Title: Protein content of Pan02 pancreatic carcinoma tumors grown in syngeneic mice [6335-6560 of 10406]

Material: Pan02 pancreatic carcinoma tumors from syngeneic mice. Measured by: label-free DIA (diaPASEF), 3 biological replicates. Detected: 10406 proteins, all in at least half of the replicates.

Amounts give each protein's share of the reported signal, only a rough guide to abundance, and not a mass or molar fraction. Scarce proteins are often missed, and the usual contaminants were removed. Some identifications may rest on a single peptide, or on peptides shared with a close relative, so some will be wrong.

Tm7sf3, Transmembrane 7 superfamily member 3 [Q9CRG1]	7.5 ppm
Irs1, Insulin receptor substrate 1 [P35569]	7.5 ppm
Pik3r6, Phosphoinositide 3-kinase regulatory subunit 6 [Q3U6Q4]	7.5 ppm
Xkr6, XK-related protein 6 [E9Q6C8]	7.5 ppm
Stard5, StAR-related lipid transfer protein 5 [Q9EPQ7]	7.5 ppm
Tm6sf1, Transmembrane 6 superfamily member 1 [P58749]	7.5 ppm
Rdh13, Retinol dehydrogenase 13 [Q8CEE7]	7.5 ppm
Slc9a1, Sodium/hydrogen exchanger 1 [Q61165]	7.5 ppm
Rbm45, RNA-binding protein 45 [Q8BHN5]	7.5 ppm
Ttc21b, Tetratricopeptide repeat protein 21B [Q0HA38]	7.5 ppm
Abl1, Tyrosine-protein kinase ABL1 [P00520]	7.5 ppm
Nufip2, FMR1-interacting protein NUFIP2 [Q5F2E7]	7.5 ppm
Spp1, Osteopontin [P10923]	7.5 ppm
Drosha, Ribonuclease 3 [Q5HZJ0]	7.5 ppm
Synm, Synemin [Q70IV5]	7.5 ppm
Glce, D-glucuronyl C5-epimerase [Q9EPS3]	7.5 ppm
Hipk2, Homeodomain-interacting protein kinase 2 [Q9QZR5]	7.5 ppm
Cavin4, Caveolae-associated protein 4 [A2AMM0]	7.5 ppm
Lbp, Lipopolysaccharide-binding protein [Q61805]	7.5 ppm
Nsd2, Histone-lysine N-methyltransferase NSD2 [Q8BVE8]	7.5 ppm
Ccdc9, Coiled-coil domain-containing protein 9 [Q8VC31]	7.5 ppm
Gtf2h2, General transcription factor IIH subunit 2 [Q9JIB4]	7.5 ppm
Pamr1, Inactive serine protease PAMR1 [Q8BU25]	7.5 ppm
Bnip3, BCL2/adenovirus E1B 19 kDa protein-interacting protein 3 [O55003]	7.5 ppm
Iba57, Iron-sulfur cluster assembly factor IBA57, mitochondrial [Q8CAK1]	7.5 ppm
Cwc25, Pre-mRNA-splicing factor CWC25 homolog [Q9DBF7]	7.5 ppm
Plscr4, Phospholipid scramblase 4 [P58196]	7.5 ppm
Ets1, Protein C-ets-1 [P27577]	7.5 ppm
Pxmp4, Peroxisomal membrane protein 4 [Q9JJW0]	7.4 ppm
Med4, Mediator of RNA polymerase II transcription subunit 4 [Q9CQA5]	7.4 ppm
Tmem184b, Transmembrane protein 184B [Q8BG09]	7.4 ppm
Ttc33, Tetratricopeptide repeat protein 33 [Q9D6K7]	7.4 ppm
Tifa, TRAF-interacting protein with FHA domain-containing protein A [Q793I8]	7.4 ppm
Rpia, Ribose-5-phosphate isomerase [P47968]	7.4 ppm
Ncoa2, Nuclear receptor coactivator 2 [Q61026]	7.4 ppm
Rasal3, RAS protein activator like-3 [Q8C2K5]	7.4 ppm
Scrn3, Secernin-3 [Q3TMH2]	7.4 ppm
Dipk2a, Divergent protein kinase domain 2A [Q3USZ8]	7.4 ppm
C1galt1c1, C1GALT1-specific chaperone 1 [Q9JMG2]	7.4 ppm
Crcp, DNA-directed RNA polymerase III subunit RPC9 [O35427]	7.4 ppm
Cxcr4, C-X-C chemokine receptor type 4 [P70658]	7.4 ppm
Ints12, Integrator complex subunit 12 [Q9D168]	7.4 ppm
Slain2, SLAIN motif-containing protein 2 [Q8CI08]	7.4 ppm
Nab1, NGFI-A-binding protein 1 [Q61122]	7.4 ppm
Myl3, Myosin light chain 3 [P09542]	7.4 ppm
Tk2, Thymidine kinase 2, mitochondrial [Q9R088]	7.4 ppm
Katna1, Katanin p60 ATPase-containing subunit A1 [Q9WV86]	7.4 ppm
Ankib1, Ankyrin repeat and IBR domain-containing protein 1 [Q6ZPS6]	7.4 ppm
Ccna2, Cyclin-A2 [P51943]	7.4 ppm
Kat5, Histone acetyltransferase KAT5 [Q8CHK4]	7.4 ppm
Rictor, Rapamycin-insensitive companion of mTOR [Q6QI06]	7.4 ppm
Tbc1d24, TBC1 domain family member 24 [Q3UUG6]	7.4 ppm
Osbp2, Oxysterol-binding protein 2 [Q5QNQ6]	7.4 ppm
Pfkfb2, 6-phosphofructo-2-kinase/fructose-2,6-bisphosphatase 2 [P70265]	7.4 ppm
Tlcd3a, TLC domain-containing protein 3A [Q5ND56]	7.4 ppm
Ubiad1, UbiA prenyltransferase domain-containing protein 1 [Q9DC60]	7.4 ppm
Iglc2, Ig lambda-2 chain C region [P01844]	7.4 ppm
Borcs6, BLOC-1-related complex subunit 6 [Q9D6W8]	7.4 ppm
Rtn4ip1, NAD(P)H oxidoreductase RTN4IP1, mitochondrial [Q924D0]	7.4 ppm
Gins2, DNA replication complex GINS protein PSF2 [Q9D600]	7.4 ppm
Nanp, N-acylneuraminate-9-phosphatase [Q9CPT3]	7.3 ppm
Gcfc2, Intron Large complex component GCFC2 [Q8BKT3]	7.3 ppm
Rabepk, Rab9 effector protein with kelch motifs [Q8VCH5]	7.3 ppm
Polr1g, DNA-directed RNA polymerase I subunit RPA34 [Q76KJ5]	7.3 ppm
Ppm1l, Protein phosphatase 1L [Q8BHN0]	7.3 ppm
Apoc4, Apolipoprotein C-IV [Q61268]	7.3 ppm
Stx3, Syntaxin-3 [Q64704]	7.3 ppm
Osbpl1a, Oxysterol-binding protein-related protein 1 [Q91XL9]	7.3 ppm
Pmepa1, Protein TMEPAI [Q9D7R2]	7.3 ppm
Garnl3, GTPase-activating Rap/Ran-GAP domain-like protein 3 [Q3V0G7]	7.3 ppm
Pex19, Peroxisomal biogenesis factor 19 [Q8VCI5]	7.3 ppm
Dnajb2, DnaJ homolog subfamily B member 2 [Q9QYI5]	7.3 ppm
Cobll1, Cordon-bleu protein-like 1 [Q3UMF0]	7.3 ppm
Znhit6, Box C/D snoRNA protein 1 [Q3UFB2]	7.3 ppm
Supt7l, STAGA complex 65 subunit gamma [Q9CZV5]	7.3 ppm
Cyb5d2, Neuferricin [Q5SSH8]	7.3 ppm
Rxrb, Retinoic acid receptor RXR-beta [P28704]	7.3 ppm
Cx3cl1, Fractalkine [O35188]	7.3 ppm
Cacnb1, Voltage-dependent L-type calcium channel subunit beta-1 [Q8R3Z5]	7.3 ppm
Rbm33, RNA-binding protein 33 [Q9CXK9]	7.3 ppm
Ap5m1, AP-5 complex subunit mu-1 [Q8BJ63]	7.3 ppm
Pars2, Probable proline--tRNA ligase, mitochondrial [Q8CFI5]	7.3 ppm
Mlh1, DNA mismatch repair protein Mlh1 [Q9JK91]	7.3 ppm
Chd8, Chromodomain-helicase-DNA-binding protein 8 [Q09XV5]	7.3 ppm
Sfn, 14-3-3 protein sigma [O70456]	7.2 ppm
Camsap1, Calmodulin-regulated spectrin-associated protein 1 [A2AHC3]	7.2 ppm
Ly6c2, Lymphocyte antigen 6C2 [P0CW03]	7.2 ppm
Sowahc, Ankyrin repeat domain-containing protein SOWAHC [Q8C0J6]	7.2 ppm
Tjap1, Tight junction-associated protein 1 [Q9DCD5]	7.2 ppm
Abhd13, Protein ABHD13 [Q80UX8]	7.2 ppm
Dpp4, Dipeptidyl peptidase 4 [P28843]	7.2 ppm
Ablim3, Actin-binding LIM protein 3 [Q69ZX8]	7.2 ppm
Pex6, Peroxisomal ATPase PEX6 [Q99LC9]	7.2 ppm
Tmem69, Transmembrane protein 69 [Q3KQJ0]	7.2 ppm
Tle4, Transducin-like enhancer protein 4 [Q62441]	7.2 ppm
Ephx2, Bifunctional epoxide hydrolase 2 [P34914]	7.2 ppm
Nfx1, Transcriptional repressor NF-X1 [B1AY10]	7.2 ppm
Ptprg, Receptor-type tyrosine-protein phosphatase gamma [Q05909]	7.2 ppm
Plpp6, Polyisoprenoid diphosphate/phosphate phosphohydrolase PLPP6 [Q9D4F2]	7.2 ppm
Plxna3, Plexin-A3 [P70208]	7.2 ppm
Nkiras2, NF-kappa-B inhibitor-interacting Ras-like protein 2 [Q9CR56]	7.2 ppm
Pgap2, Acyltransferase PGAP2 [Q3TQR0]	7.2 ppm
Gabpb1, GA-binding protein subunit beta-1 [Q00420]	7.2 ppm
Taf1, Transcription initiation factor TFIID subunit 1 [Q80UV9]	7.2 ppm
Txndc11, Thioredoxin domain-containing protein 11 [Q8K2W3]	7.2 ppm
DSCC1, Sister chromatid cohesion protein DCC1 [Q14AI0]	7.2 ppm
Atp13a3, Polyamine-transporting ATPase 13A3 [Q5XF89]	7.2 ppm
Akap12, A-kinase anchor protein 12 [Q9WTQ5]	7.2 ppm
Rpl39, Large ribosomal subunit protein eL39 [P62892]	7.2 ppm
Ikzf1, DNA-binding protein Ikaros [Q03267]	7.2 ppm
Cebpzos, Protein CEBPZOS [Q8BTE5]	7.1 ppm
P01662, Ig kappa chain V-III region ABPC 22/PC 9245	7.1 ppm
Aar2, Protein AAR2 homolog [Q9D2V5]	7.1 ppm
Gimap9, GTPase IMAP family member 9 [G3X987]	7.1 ppm
Adam12, Disintegrin and metalloproteinase domain-containing protein 12 [Q61824]	7.1 ppm
Inpp5a, Inositol polyphosphate-5-phosphatase A [Q7TNC9]	7.1 ppm
Haus1, HAUS augmin-like complex subunit 1 [Q8BHX1]	7.1 ppm
Proz, Vitamin K-dependent protein Z [Q9CQW3]	7.1 ppm
Trip6, Thyroid receptor-interacting protein 6 [Q9Z1Y4]	7.1 ppm
Lztr1, Leucine-zipper-like transcriptional regulator 1 [Q9CQ33]	7.1 ppm
Palm3, Paralemmin-3 [A2TJV2]	7.1 ppm
Zhx1, Zinc fingers and homeoboxes protein 1 [P70121]	7.1 ppm
Tyw5, tRNA wybutosine-synthesizing protein 5 [A2RSX7]	7.1 ppm
Chd1, Chromodomain-helicase-DNA-binding protein 1 [P40201]	7.1 ppm
Plekhm2, Pleckstrin homology domain-containing family M member 2 [Q80TQ5]	7.1 ppm
Slc35b4, Nucleotide sugar transporter SLC35B4 [Q8CIA5]	7.1 ppm
Selenop, Selenoprotein P [P70274]	7.1 ppm
Chka, Choline kinase alpha [O54804]	7.1 ppm
Cfap36, Cilia- and flagella-associated protein 36 [Q8C6E0]	7.1 ppm
Ap4s1, AP-4 complex subunit sigma-1 [Q9WVL1]	7.1 ppm
Eln, Elastin [P54320]	7.1 ppm
Cdyl2, Chromodomain Y-like protein 2 [Q9D5D8]	7.1 ppm
Abhd15, Protein ABHD15 [Q5F2F2]	7.1 ppm
Nsmaf, Protein FAN [O35242]	7.1 ppm
Smarcal1, SWI/SNF-related matrix-associated actin-dependent regulator of chromatin subfamily A-like protein 1 [Q8BJL0]	7.1 ppm
Phospho2, Pyridoxal phosphate phosphatase PHOSPHO2 [Q9D9M5]	7.1 ppm
Dhx58, ATP-dependent RNA helicase DHX58 [Q99J87]	7.1 ppm
Sdhaf3, Succinate dehydrogenase assembly factor 3, mitochondrial [Q8BQU3]	7.1 ppm, found in 2 of 3
Chek2, Serine/threonine-protein kinase Chk2 [Q9Z265]	7.1 ppm
Rcbtb2, RCC1 and BTB domain-containing protein 2 [Q99LJ7]	7.1 ppm
Inmt, Indolethylamine N-methyltransferase [P40936]	7.1 ppm
Tbc1d23, TBC1 domain family member 23 [Q8K0F1]	7.1 ppm
Evi2b, Protein EVI2B [Q8VD58]	7 ppm
Fam107b, Protein FAM107B [Q3TGF2]	7 ppm
Timeless, Protein timeless homolog [Q9R1X4]	7 ppm
Trps1, Zinc finger transcription factor Trps1 [Q925H1]	7 ppm
Thsd1, Thrombospondin type-1 domain-containing protein 1 [Q9JM61]	7 ppm
Mme, Neprilysin [Q61391]	7 ppm
Snx24, Sorting nexin-24 [Q9CRB0]	7 ppm
Lrrc8b, Volume-regulated anion channel subunit LRRC8B [Q5DU41]	7 ppm
Abcg2, Broad substrate specificity ATP-binding cassette transporter ABCG2 [Q7TMS5]	7 ppm
Plekhg5, Pleckstrin homology domain-containing family G member 5 [Q66T02]	7 ppm
Arhgap6, Rho GTPase-activating protein 6 [O54834]	7 ppm
Znf277, Zinc finger protein 277 [E9Q6D6]	7 ppm
Fras1, Extracellular matrix organizing protein FRAS1 [Q80T14]	7 ppm
Slc36a1, Proton-coupled amino acid transporter 1 [Q8K4D3]	7 ppm
Cd40, Tumor necrosis factor receptor superfamily member 5 [P27512]	7 ppm
Mbtps2, Membrane-bound transcription factor site-2 protease [Q8CHX6]	7 ppm
Vps37b, Vacuolar protein sorting-associated protein 37B [Q8R0J7]	7 ppm
Slc35b3, Adenosine 3'-phospho 5'-phosphosulfate transporter 2 [Q922Q5]	7 ppm
Clec7a, C-type lectin domain family 7 member A [Q6QLQ4]	7 ppm
Cyp39a1, 24-hydroxycholesterol 7-alpha-hydroxylase [Q9JKJ9]	7 ppm
Xylt2, Xylosyltransferase 2 [Q9EPL0]	7 ppm
Zeb1, Zinc finger E-box-binding homeobox 1 [Q64318]	7 ppm
Micall1, MICAL-like protein 1 [Q8BGT6]	7 ppm
Brms1l, Breast cancer metastasis-suppressor 1-like protein [Q3U1T3]	6.9 ppm
Dhrsx, Polyprenol dehydrogenase [Q8VBZ0]	6.9 ppm
Lhpp, Phospholysine phosphohistidine inorganic pyrophosphate phosphatase [Q9D7I5]	6.9 ppm
Rnf25, E3 ubiquitin-protein ligase RNF25 [Q9QZR0]	6.9 ppm
Stxbp6, Syntaxin-binding protein 6 [Q8R3T5]	6.9 ppm
Zeb2, Zinc finger E-box-binding homeobox 2 [Q9R0G7]	6.9 ppm
Acod1, Cis-aconitate decarboxylase [P54987]	6.9 ppm
Tgfbr3, Transforming growth factor beta receptor type 3 [O88393]	6.9 ppm
Josd2, Josephin-2 [Q9CR30]	6.9 ppm
Lrrc17, Leucine-rich repeat-containing protein 17 [Q9CXD9]	6.9 ppm
Wwc2, Protein WWC2 [Q6NXJ0]	6.9 ppm
Aldh1a3, Retinaldehyde dehydrogenase 3 [Q9JHW9]	6.9 ppm
Mapk13, Mitogen-activated protein kinase 13 [Q9Z1B7]	6.9 ppm
Ltc4s, Leukotriene C4 synthase [Q60860]	6.9 ppm
Actr6, Actin-related protein 6 [Q9D864]	6.9 ppm
Herc2, E3 ubiquitin-protein ligase HERC2 [Q4U2R1]	6.9 ppm
Tnfaip8l1, Tumor necrosis factor alpha-induced protein 8-like protein 1 [Q8K288]	6.9 ppm, found in 2 of 3
Slc20a2, Sodium-dependent phosphate transporter 2 [Q80UP8]	6.9 ppm
Atf7, Cyclic AMP-dependent transcription factor ATF-7 [Q8R0S1]	6.9 ppm
Mrm3, rRNA methyltransferase 3, mitochondrial [Q5ND52]	6.8 ppm
Mon1a, Vacuolar fusion protein MON1 homolog A [Q6PDG8]	6.8 ppm
Itgb2l, Integrin beta-2-like protein [Q3UV74]	6.8 ppm
Rufy4, RUN and FYVE domain-containing protein 4 [Q3TYX8]	6.8 ppm
Smad5, Mothers against decapentaplegic homolog 5 [P97454]	6.8 ppm
Naa40, N-alpha-acetyltransferase 40 [Q8VE10]	6.8 ppm
Terf2ip, Telomeric repeat-binding factor 2-interacting protein 1 [Q91VL8]	6.8 ppm
Cetn1, Centrin-1 [P41209]	6.8 ppm
Pnpla7, Patatin-like phospholipase domain-containing protein 7 [A2AJ88]	6.8 ppm
Fgl2, Fibroleukin [P12804]	6.8 ppm
Get1, Guided entry of tail-anchored proteins factor 1 [Q8K0D7]	6.8 ppm
Itga9, Integrin alpha-9 [B8JK39]	6.8 ppm
Stau2, Double-stranded RNA-binding protein Staufen homolog 2 [Q8CJ67]	6.8 ppm
Abhd17b, Alpha/beta hydrolase domain-containing protein 17B [Q7M759]	6.8 ppm
F10, Coagulation factor X [O88947]	6.8 ppm
Ptms, Parathymosin [Q9D0J8]	6.8 ppm
Agtrap, Type-1 angiotensin II receptor-associated protein [Q9WVK0]	6.8 ppm
Nrbf2, Nuclear receptor-binding factor 2 [Q8VCQ3]	6.8 ppm
Rnf26, E3 ubiquitin-protein ligase RNF26 [Q8BUH7]	6.8 ppm
Stard13, StAR-related lipid transfer protein 13 [Q923Q2]	6.8 ppm
Ncaph2, Condensin-2 complex subunit H2 [Q8BSP2]	6.8 ppm
Cmss1, Protein CMSS1 [Q9CZT6]	6.8 ppm
Pus7l, Pseudouridylate synthase PUS7L [Q8CE46]	6.8 ppm
Mrpl54, Large ribosomal subunit protein mL54 [Q9CPW3]	6.8 ppm
Znf668, Zinc finger protein 668 [Q8K2R5]	6.8 ppm
Dennd6a, Protein DENND6A [Q8BH65]	6.8 ppm
Plekha1, Pleckstrin homology domain-containing family A member 1 [Q8BUL6]	6.8 ppm
Mkrn1, E3 ubiquitin-protein ligase makorin-1 [Q9QXP6]	6.8 ppm
Kyat1, Kynurenine--oxoglutarate transaminase 1 [Q8BTY1]	6.8 ppm
Rngtt, mRNA-capping enzyme [O55236]	6.7 ppm
Arap3, Arf-GAP with Rho-GAP domain, ANK repeat and PH domain-containing protein 3 [Q8R5G7]	6.7 ppm
Yipf6, Protein YIPF6 [Q8BR70]	6.7 ppm
Ankrd28, Serine/threonine-protein phosphatase 6 regulatory ankyrin repeat subunit A [Q505D1]	6.7 ppm
Cenpb, Major centromere autoantigen B [P27790]	6.7 ppm
Gfod2, Glucose-fructose oxidoreductase domain-containing protein 2 [Q9CYH5]	6.7 ppm
Slfn5, Schlafen family member 5 [Q8CBA2]	6.7 ppm
Nup42, Nucleoporin NUP42 [Q8CIC2]	6.7 ppm
Smdt1, Essential MCU regulator, mitochondrial [Q9DB10]	6.7 ppm
Gins3, DNA replication complex GINS protein PSF3 [Q9CY94]	6.7 ppm
Rab28, Ras-related protein Rab-28 [Q99KL7]	6.7 ppm
Rasip1, Ras-interacting protein 1 [Q3U0S6]	6.7 ppm
Katnb1, Katanin p80 WD40 repeat-containing subunit B1 [Q8BG40]	6.7 ppm